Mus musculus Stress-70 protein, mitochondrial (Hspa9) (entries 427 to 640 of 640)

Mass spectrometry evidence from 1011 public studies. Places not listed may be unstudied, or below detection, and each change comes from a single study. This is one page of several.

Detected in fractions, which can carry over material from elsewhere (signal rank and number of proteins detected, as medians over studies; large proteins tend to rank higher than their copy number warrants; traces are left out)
• hippocampus, P2 membrane fraction: #130 of 2900 (1 study)
• striatum synaptosomes, synaptosomes: #130 of 2500 (1 study)
• spinal cord, insoluble fraction: #160 of 3800 (1 study)
• prefrontal cortex, synaptic membranes: #140 of 3100 (1 study)
• frontal cortex, synaptosomes: #140 of 3000 (1 study)
• embryonic stem cells, ribosome pellet: #72 of 730 (1 study)
• cortical neurons, axons: #93 of 1100 (1 study)
• embryonic stem cells, acid-extracted histones: #95 of 1200 (1 study)
• kidney, integral membranes: #120 of 1700 (1 study)
• stem cells, chromatin: #180 of 4300 (1 study)
• brain, synaptic vesicles: #160 of 3100 (1 study)
• brain microvessels, microvascular fragments: #280 of 9100 (1 study)
• liver, membranes: #170 of 3500 (1 study)
• striatum, crude synaptosomes: #85 of 830 (1 study)
• embryonic fibroblasts, chromatin gradient fraction 5: #73 of 570 (1 study)
• heart, decellularized extracellular matrix: #160 of 2600 (1 study)
• liver, post-nuclear supernatant: #190 of 3800 (1 study)
• hippocampus, synaptic membranes: #170 of 2900 (1 study)
• brain, membranes: #190 of 3700 (4 studies, 100 to 240)
• dental epithelium, cytoplasm: #91 of 790 (1 study)
• Matrigel, extracellular matrix: #70 of 460 (1 study)
• embryonic stem cells, nucleus: #210 of 4200 (3 studies, 190 to 260)
• skeletal muscle, soluble fraction: #190 of 3100 (1 study)
• bone marrow-derived macrophages, phagosomes: #160 of 2100 (1 study)
• Neuro-2a cells, insoluble fraction: #98 of 800 (1 study)
• liver, extracellular matrix: #200 of 2800 (1 study)
• cerebral cortex, synaptic fraction: #150 of 1700 (1 study)
• embryonic stem cells, mitotic chromosomes: #210 of 3100 (1 study)
• cerebellum, synaptic membranes: #220 of 3000 (1 study)
• embryonic stem cells, ribosome-associated proteins: #110 of 730 (1 study)
• lung, integral membranes: #190 of 2200 (1 study)
• triceps brachii muscle, myofibrillar fraction: #90 of 460 (1 study)
• heart, integral membranes: #140 of 1100 (1 study)
• inferior colliculus, synaptosome-enriched P2 fraction: #300 of 4700 (1 study)
• brain and spinal cord, myelin: #290 of 4400 (1 study)
• retina outer nuclear layer, outer nuclear layer: #250 of 3200 (1 study)
• dental epithelium, nucleus: #200 of 2000 (1 study)
• cortical neuron soma, soma: #350 of 5800 (1 study)
• small intestinal epithelial cells, cytosol: #330 of 4900 (1 study)
• hippocampus, autophagic vesicles: #200 of 1800 (1 study)
• skeletal muscle, integral membranes: #160 of 1100 (1 study)
• embryonic fibroblasts, chromatin gradient fraction 4: #210 of 1900 (1 study)
• Melan-a cells, culture medium: #140 of 850 (1 study)
• Tm1 cells, culture medium: #150 of 940 (1 study)
• pancreatic cancer cells, cell surface: #130 of 590 (1 study)
• gonadal white adipocytes, culture medium: #430 of 6900 (1 study)
• macrophages, ribosomes: #200 of 1400 (1 study)
• B16-F10 cells, protein aggregates: #190 of 1400 (1 study)
• E0771 LM2 cells, plasma membrane: #310 of 3300 (1 study)
• induced regulatory T cells, cell surface: #260 of 2400 (1 study)
• M1 myeloid leukemia cells, cell surface: #170 of 990 (1 study)
• cytotoxic T cells, extracellular vesicles: #130 of 590 (1 study)
• lung, insoluble fraction: #250 of 2000 (1 study)
• TKE2 cells, extracellular vesicles: #200 of 1200 (1 study)
• lung, soluble fraction: #250 of 1900 (1 study)
• epiblast stem cells, chromatin: #380 of 4000 (1 study)
• liver, extracellular vesicles: #220 of 1400 (1 study)
• lung, nuclear extract: #530 of 7400 (1 study)
• pluripotent stem cells, chromatin: #460 of 5600 (1 study)
• striatum, synaptic membranes: #320 of 2700 (2 studies, 290 to 350)
• early differentiated embryonic stem cells, chromatin: #410 of 4200 (1 study)
• liver, nucleus: #340 of 2800 (1 study)
• pancreatic cancer cells, culture medium: #340 of 2800 (1 study)
• 4T1 cells, extracellular vesicles: #210 of 1100 (1 study)
• brain, RNA-bound proteins (XRNAX): #170 of 670 (1 study)
• spleen, integral membranes: #310 of 2200 (1 study)
• C2C12 cells, nucleus: #520 of 5800 (1 study)
• brain, nucleus: #380 of 3100 (1 study)
• embryonic fibroblasts, chromatin gradient fraction 2: #300 of 1900 (1 study)
• placenta, extracellular vesicles: #250 of 1200 (1 study)
• B16-F10 cells, extracellular vesicles: #290 of 1500 (1 study)
• primary hepatocytes, culture medium: #400 of 2900 (1 study)
• skeletal muscle, myofibrillar fraction: #250 of 1100 (1 study)
• hepatic stellate cells, cytosol: #440 of 3100 (1 study)
• embryonic fibroblasts, chromatin gradient fraction 3: #250 of 990 (1 study)
• cortical neuron neurites, neurites: #550 of 4500 (1 study)
• small intestine, extracellular vesicles: #250 of 900 (1 study)
• Renca cells, extracellular vesicles: #250 of 840 (1 study)
• hepatocytes, culture medium: #320 of 1400 (1 study)
• cancer-associated fibroblasts, culture medium: #510 of 3400 (1 study)
• skeletal muscle, insoluble fraction: #370 of 1800 (1 study)
• tail tendon, soluble fraction: #460 of 2600 (1 study)
• brain endothelial cells, culture medium: #410 of 2000 (1 study)
• 3T3-J2 fibroblasts, culture medium: #320 of 1100 (1 study)
• intestine, integral membranes: #420 of 1900 (1 study)
• C2C12 myotubes, culture medium: #340 of 1200 (1 study)
• testis, 80S ribosomes: #380 of 1400 (1 study)
• reprogrammed hepatocytes, culture medium: #420 of 1700 (1 study)
• cerebral cortex, cytosol: #1000 of 8200 (1 study)
• 8661 pancreatic cancer cells, culture medium: #590 of 2600 (1 study)
• brain, extracellular vesicles: #530 of 2100 (1 study)
• hippocampus, cytosol: #1000 of 7800 (1 study)
• 9091 pancreatic cancer cells, culture medium: #620 of 2700 (1 study)
• T-cell blasts, T-cell immunological synaptosomes: #680 of 3300 (1 study)
• bone marrow neutrophils, neutrophil extracellular traps (Mus musculus with SFTS virus): #800 of 4200 (1 study)
• embryonic stem cells, chromatin: #810 of 4200 (3 studies, 590 to 1400)
• bone marrow, cytoplasm: #1200 of 8000 (1 study)
• brain endothelial cells, extracellular vesicles: #960 of 4900 (1 study)
• T-cell blasts, exosomes: #820 of 3100 (1 study)
• astrocytes, culture medium: #940 of 3400 (1 study)

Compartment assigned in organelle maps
• mitochondrion: cortical neurons, primary neurons, liver, E14TG2a cells, RAW264.7 cells

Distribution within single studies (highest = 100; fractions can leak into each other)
• blastocyst 100, morula 56, 4-cell embryo 41, 8-cell embryo 40, down to metaphase II oocytes 30
• left ventricle 100, right ventricle 85, left atrium 44, right atrium 38
• kidney 100, liver 87, brain 44
• kidney 100, lung 35, thymus 13, spleen 11
• skeletal muscle 100, muscle-tendon junction 90, tendon 44
• BV-2 cells 100, cultured microglia 54, microglia 29
• kidney 100, liver 84, brain 39
• heart 100, liver 81, kidney 67, gonadal adipose tissue 34, down to spleen 8
• dorsal spinal cord 100, dorsal root ganglion 61, paw skin 54, sciatic nerve 38
• fractions of 4T1 cells: blebbisomes 100, motile vesicles 92, 2800 g pellet 20, large extracellular vesicles 8, down to small extracellular vesicles 1

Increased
• primary B cells from mouse lymph nodes, activated in culture | LPS + IL-4 stimulation vs naive | 2.1× (n=3)
• primary B cells from mouse lymph nodes | activated vs naive | 2.5× (n=3)
• CD19+ B cells sorted from lymph nodes of adult C57BL/6 mice | LPS and IL-4 (24 h) vs naive | 2.4× (n=3)
• B cells purified from lymph nodes of adult C57BL/6 mice | anti-CD40 (40 h) vs naive | 1.9× (n=3)
• B cells purified from lymph nodes of adult C57BL/6 mice | anti-CD40 + IL-4 (40 h) vs naive | 2.6× (n=3)
• B cells purified from lymph nodes of adult C57BL/6 mice | anti-IgM (40 h) vs naive | 3.3× (n=3)
• B cells purified from lymph nodes of adult C57BL/6 mice | anti-IgM + anti-CD40 (40 h) vs naive | 3.7× (n=3); this study has 2 more such comparisons
• biceps femoris muscle of young mice | voluntary wheel running vs sedentary, male mice at ZT4 | 1.5× (n=3)
• biceps femoris muscle of young mice | voluntary wheel running vs sedentary, female mice at ZT4 | 1.6× (n=3)
• blastocysts from C57BL/6J female x PWK/PhJ male mice, cultured in vitro from 8-cell embryos vs full-grown oocytes of C57BL/6J female mice | blastocyst vs full-grown oocyte | 2.2× (n=2)
• single pre-implantation mouse embryos | FOXO inhibitor vs none, both under mTOR inhibitor for 5 days | 1.5× (n=4)
• flow-sorted bone marrow neutrophils of adult mice | Candida albicans infection (5 days) vs PBS injection | 1.6× (n=3)
• brain of C57BL/6J mice | 4 weeks vs 1 week of age | 1.5× (n=9)
• crude mitochondrial fraction from brown adipose tissue of adult mice | cold (6 °C) for 24 h vs thermoneutrality (30 °C) | 1.5× (n=3)
• crude mitochondrial fraction from brown adipose tissue of adult mice | cold (6 °C) for 3 days vs thermoneutrality (30 °C) | 1.7× (n=3)
• crude mitochondrial fraction from brown adipose tissue of adult mice | cold (6 °C) for 7 days vs thermoneutrality (30 °C) | 1.8× (n=3)
• brown adipose tissue of adult mice | germline Ucp1 knockout vs wild type | 1.4× (n=8)
• brown adipose tissue of mice | 12 weeks high-fat diet vs chow diet, in wild type | 1.4× (n=4)
• naive CD4 T cells sorted from lymph nodes of mice | 24 h anti-CD3/CD28 activation vs resting, wild type | 1.8× (n=3)
• CD8+ T cells from wild-type mice | CD3/CD28 stimulation for 48 h vs not stimulated, Foxk1 knockout | 1.5× (n=4)
• mouse embryonic fibroblasts and early iPSC colonies during reprogramming with Yamanaka factors | CYLD-deficient vs wild-type, day 3 of reprogramming | 1.7× (n=3)
• mouse embryonic fibroblasts and early iPSC colonies during reprogramming with Yamanaka factors | CYLD-deficient vs wild-type, day 4 of reprogramming | 1.7× (n=3)
• immortalized mouse embryonic fibroblasts | Clpp knockout plus Lonp1 knockdown vs control | 1.5× (n=3)
• gastrocnemius muscle of adult male mice | muscle-specific Taz knockout vs wild type, both on high-fat control diet | 1.6× (n=5)
• gastrocnemius muscle of adult male mice | muscle-specific Taz knockout vs wild type, both on high-fat diet with fish oil | 1.5× (n=4)
• gastrocnemius muscle of adult male mice | COX10 knockout vs wild type | 2.3× (n=3)
• heart mitochondria isolated from 17-week-old mice | Clpp knockout vs wild type | 2.6× (n=3)
• ultrapure mitochondria isolated from hearts of 11-week-old mice | Ssbp1 knockout vs control | 2.2× (n=5)
• ultrapure mitochondria isolated from hearts of 17-week-old mice | Ssbp1 knockout vs control | 2.3× (n=5)
• heart tissue of mice | heterozygous Chchd10 mutant knock-in vs wild type | 1.4× (n=4)
• heart of young mice | cardiac-specific Cox10 knockout vs wild type | 1.3× (n=5)
• Percoll-purified mitochondria from hearts of mice | Polrmt knockout vs control | 1.9× (n=9)
• Percoll-purified mitochondria from hearts of mice | Tfam knockout vs control | 1.7× (n=2)
• Percoll-purified mitochondria from hearts of mice | Lrpprc knockout vs control | 1.7× (n=3)
• Percoll-purified mitochondria from hearts of mice | Twnk knockout vs control | 1.8× (n=3)
• Percoll-purified mitochondria from hearts of mice | Lrpprc knockout vs control at 7 weeks of age | 1.8× (n=4)
• heart tissue of mice | Barth syndrome model vs wild type, both given solvent | 2.2× (n=3)
• heart of mice fed regular chow or nicotinamide riboside chow | Taz knockout vs wild type, both on regular chow | 2.3× (n=6)
• mouse HL-1 cardiomyocyte cells | hypoxia (10% O2) 24 h vs normoxia | 1.6× (n=3)
• mouse HL-1 cardiomyocyte cells | hypoxia (10% O2) 48 h vs normoxia | 2.2× (n=3)
• intestinal crypts from 100-day-old Apc+/Min mice | Stard7 intestinal epithelial knockout vs Stard7 floxed control, in Apc+/Min mice | 1.6× (n=5)
• kidney of C57BL/6J mice | 4 weeks vs 1 week of age | 1.9× (n=10)
• Slc33a1 knockout KPK mouse lung cancer cells | Slc33a1 knockout with empty vector vs Slc33a1 cDNA add-back | 1.4× (n=3)
• leukemia stem cell-enriched GFP+Kit+ bone marrow cells from mice transplanted with LSK cells transduced with an oncogene | AML1-ETO-driven vs MLL-AF9-driven leukemia | 1.9× (n=4)
• liver of mice | liver-specific Lonp1 knockout vs wild type | 3.6× (n=3)
• liver of mice | long-acting glucagon analogue vs vehicle, chow diet | 2× (n=4)
• liver of mice | long-acting glucagon analogue vs vehicle, wild type on high-fat diet | 1.9× (n=4)
• mouse embryonic fibroblast (MEF) cells | osmotic stress (sucrose 450 mosm/L, 24 h) vs control medium, both mock transfected | 1.6× (n=5)
• allograft tumors of mouse melanoma cells grown in C57BL/6 mice | Ndufs4 knockout vs non-targeting control | 1.3× (n=4)
• naive CD4+ T cells purified from spleens of mice | 24 h activation with anti-CD3/CD28 vs resting, young mice | 2× (n=3)
• pancreatic islets of female mice | beta-cell Vps41 knockout vs floxed control | 1.8× (n=3)
• YFP-high sorted Purkinje neurons of mice | Mfn2 knockout vs control, at 8 weeks | 2.8× (n=3)
• quadriceps muscle of young mice | voluntary wheel running vs sedentary, female mice at ZT16 | 1.5× (n=3)
• sorted male germ cells from mouse testis | early pachytene vs zygotene spermatocytes | 1.6× (n=3)
• flow-sorted splenic CD4+ T cells from Plasmodium chabaudi-infected mice at day 6 of infection | activated (CD11a-positive) vs control (CD11a-negative) CD4+ T cells, in P2rx7 knockout mice | 1.6× (n=3)
• subcutaneous white adipose tissue of male C57BL/6J mice | cold (5 °C) vs thermoneutral (30 °C), 3 weeks | 3.7× (n=5)
• white adipose tissue of mice | 5% protein vs 20% protein diet, both high-carbohydrate, wild type | 2× (n=4)

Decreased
• conditioned medium of lethally irradiated mouse 3T3-J2 fibroblast feeder cells | low-quality vs standard-quality feeder layer, medium at 6 h | 2.4× (n=3)
• conditioned medium of lethally irradiated mouse 3T3-J2 fibroblast feeder cells | low-quality vs standard-quality feeder layer, medium at 16 h | 2.1× (n=3)
• single pre-implantation mouse embryos | mTOR inhibitor (2 days) vs normal E4.5 | 1.6× (n=5)
• single pre-implantation mouse embryos | mTOR inhibitor (5 days) vs normal E4.5 | 1.7× (n=4)
• naive CD4 T cells sorted from lymph nodes of mice | Cct8 knockout vs wild type, resting | 1.6× (n=3)
• in vitro activated cytotoxic T lymphocytes from mouse, maintained in IL-2 | Usp30 knockout vs wild type, IL-2 maintained | 1.6× (n=4)
• in vitro activated cytotoxic T lymphocytes from mouse, maintained in IL-2 | Usp30 knockout vs wild type, both restimulated with anti-CD3 for 4.5 h plus cycloheximide | 1.8× (n=4)
• mouse embryonic stem cell-derived gastruloids | 120 h vs 0 h | 1.6× (n=3)
• immortalized bone-marrow-derived macrophages from mice | Pam3CSK4 priming then transfected lipid IVa vs untreated | 1.8× (n=3)
• kidney of adult mice | unilateral ureteral obstruction vs sham operation | 3.5× (n=5)
• whole lenses of postnatal day 30 C57BL/6J mice vs whole lenses of postnatal day 1 C57BL/6J mice | postnatal day 30 vs postnatal day 1, wild type | 1.3× (n=3)
• liver of C57BL/6N-background mice | Apc/Smad4 intestinal cancer cachexia vs wild-type littermates, males | 1.3× (n=2)
• liver of BALB/c nude mice | SEKI melanoma xenograft cachexia vs tumour-free controls, females | 1.5× (n=2)
• liver of BALB/c nude mice | SEKI melanoma xenograft cachexia vs tumour-free controls, males | 1.3× (n=2)
• quiescent primary lung fibroblasts from mice, grown to confluence in culture | 450 mOsm/l medium vs 350 mOsm/l control, both at 37 °C | 1.4× (n=2)
• right ventricle of mice | Pkp2 conditional knockout vs control | 1.5× (n=5)
• laser-microdissected type IIa fibers of soleus and tibialis anterior muscle from mice | homozygous R349P desmin knock-in vs wild type, type IIa fibers | 2.2× (n=3)

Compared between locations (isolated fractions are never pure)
• extracellular vesicles from mouse 4T1 breast cancer cells | MoVes vs small EVs | 140× higher (n=3)
• extracellular vesicles from mouse 4T1 breast cancer cells | MoVes vs large EVs | 10× higher (n=3)
• Mus musculus brain | pericentric heterochromatin vs whole nuclei, brain | 29× lower (n=3)
• Salmonella-infected cecal mucosa of adult C57BL/6 mice, laser-capture microdissected, day 3 after infection | FnBPA5-positive vs FnBPA5-negative regions | 2.7× lower (n=4)
• Mus musculus | dorsal spinal cord vs dorsal root ganglia | 1.7× higher (n=6)
• Mus musculus | heart vs skeletal muscle | 1.7× higher (n=4)
• Mus musculus | kidney vs brain | 2.2× higher (n=2)
• Mus musculus | kidney vs brain | 2.5× higher (n=2)
• Mus musculus nuclear extract | kidney vs liver, ZT7 | 1.7× higher (n=3)
• heart tissue of mice | left atrium vs left ventricle | 2.3× lower (n=3)
• Mus musculus | liver vs brain | 2× higher (n=2)
• Mus musculus liver | pericentric heterochromatin vs whole nuclei, liver | 100× lower (n=3)
• Mus musculus | liver vs brain | 2.1× higher (n=2)
• Mus musculus | lung vs kidney | 3.3× lower (n=3)
• Mus musculus nuclear extract | lung vs liver, ZT7 | 1.7× lower (n=3)
• Mus musculus nuclear extract | lung vs liver, ZT10 | 5.5× lower (n=3)
• Mus musculus | preCFU-E vs preMegE, both wild type | 1.7× higher (n=3)
• Mus musculus | outer nuclear layer vs photoreceptor segments, in control mice | 2.9× lower (n=6)
• heart tissue of mice | right atrium vs right ventricle | 2.2× lower (n=3)
• Mus musculus T-cell blasts | TIS vs parental cell lysate | 8.5× lower (n=3)
• Mus musculus T-cell blasts | exosomes vs parental cell lysate | 4.3× lower (n=3)
• Mus musculus T-cell blasts | TIS vs parental cell lysate | 4.3× lower (n=3)
• Mus musculus T-cell blasts | exosomes vs parental cell lysate | 7.9× lower (n=3)
• soleus muscle of mice, dissected into parts | tendon vs central muscle | 2.3× lower (n=4)
• soleus muscle of mice, dissected into parts | tendon vs muscle-tendon junction | 2.1× lower (n=4)

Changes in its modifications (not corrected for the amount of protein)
• S235 phosphorylation (P38647): ULK1/ULK2 double knockout mouse embryonic fibroblasts | human ULK1 re-expression vs vector control, both starved in HBSS | 5.5× higher (n=5)
• S378 and/or T390 phosphorylation (P38647): mouse 3T3-L1 adipocytes differentiated in culture | TNF vs untreated, both insulin-stimulated | 2.4× higher (n=4)
• S662 phosphorylation (P38647): liver of mice | long-acting glucagon analogue vs vehicle, chow diet | 2.7× higher (n=4)
• S662 phosphorylation (P38647): liver of mice | long-acting glucagon analogue vs vehicle, wild type on high-fat diet | 2.4× higher (n=4)